Homo sapiens SCNN1B, Epithelial sodium channel subunit beta [P51168]

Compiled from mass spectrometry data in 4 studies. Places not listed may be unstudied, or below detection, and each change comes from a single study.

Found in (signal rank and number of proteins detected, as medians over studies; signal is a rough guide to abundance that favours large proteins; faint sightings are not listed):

organotypic epidermis; #3700 of 6700 (1 study)
MCF10A cells; #5500 of 8400 (2 studies, 5100 to 5900)

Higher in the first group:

human iPSC-derived cardiomyocytes; day 60 vs day 5 of maturation, wild type: quantified only in WT day 60 flat (n=3)